Title: GIPC2 (PDZ domain-containing protein GIPC2), Bos taurus

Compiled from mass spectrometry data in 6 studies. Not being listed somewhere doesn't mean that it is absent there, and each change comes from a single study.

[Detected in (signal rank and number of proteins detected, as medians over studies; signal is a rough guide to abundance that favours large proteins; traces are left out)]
milk somatic cells  #300 of 1500 (1 study)
kidney  #770 of 5200 (1 study)
sour cream (microbial community with Bos taurus)  #240 of 400 (1 study)
submandibular gland  #2100 of 3100 (1 study)

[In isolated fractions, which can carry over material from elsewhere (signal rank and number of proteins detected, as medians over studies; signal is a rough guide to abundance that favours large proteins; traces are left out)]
seminal plasma, extracellular vesicles  #94 of 1800 (1 study)
uterine fluid, extracellular vesicles  #410 of 2100 (1 study)